**Tamalin – General receptor for phosphoinositides 1-associated scaffold protein, Rattus norvegicus**

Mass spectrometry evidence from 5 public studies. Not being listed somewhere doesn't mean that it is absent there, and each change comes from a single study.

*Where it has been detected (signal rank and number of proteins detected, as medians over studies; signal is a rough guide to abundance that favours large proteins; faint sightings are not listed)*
- hippocampus	rank 4400 of 8500 (2 studies, 4200 to 4600)
- glomerulus	rank 4200 of 6200 (1 study)

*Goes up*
- 3 days of differentiation vs undifferentiated myoblasts, in membrane-enriched fraction of rat L6 myoblast cell line differentiated into myotubes: 1.4x (n=3)
- 7-day myotubes vs undifferentiated myoblasts, in membrane-enriched fraction of rat L6 myoblast cell line differentiated into myotubes: 2.2x (n=3)

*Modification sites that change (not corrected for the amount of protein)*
- S386 phosphorylation (Q8R4T5): aripiprazole vs untreated, in differentiated rat L6 myotubes: 2.6x lower (n=4)